## Bacillus subtilis putP (High-affinity proline transporter PutP)

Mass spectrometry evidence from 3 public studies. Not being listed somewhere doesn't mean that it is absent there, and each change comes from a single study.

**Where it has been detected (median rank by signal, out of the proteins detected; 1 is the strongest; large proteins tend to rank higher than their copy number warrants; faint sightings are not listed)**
- cultured cells	no. 1000 of 1600 (2 studies, 920 to 1200)

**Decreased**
- 75 g/L surfactin (10 min) vs untreated, in Bacillus subtilis strain 168 (KM0) cells grown in mineral salt medium: 1.6-fold (n=3)
- 60 min at 54 °C vs before heat shock, ymcA deletion, in Bacillus subtilis cultures grown in LB medium at 37 °C: 3.5-fold (n=3)